== Equus caballus MPI (Mannose-6-phosphate isomerase) [A0A9L0S621] ==

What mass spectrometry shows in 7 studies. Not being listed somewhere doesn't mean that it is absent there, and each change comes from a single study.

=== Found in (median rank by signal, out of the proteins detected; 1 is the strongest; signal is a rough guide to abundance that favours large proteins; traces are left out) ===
articular cartilage [#400 of 3000 (1 study)]
left atrium [#410 of 3100 (3 studies, 310 to 650)]
left ventricle [#480 of 3600 (2 studies, 280 to 680)]
right atrium [#520 of 3900 (2 studies, 290 to 760)]
right ventricle [#650 of 4600 (1 study)]
endometrium [#1100 of 2000 (1 study)]
superficial digital flexor tendon [#2100 of 4600 (1 study)]
myofibroblasts [#1800 of 3200 (1 study)]
deep digital flexor tendon [#2300 of 3900 (1 study)]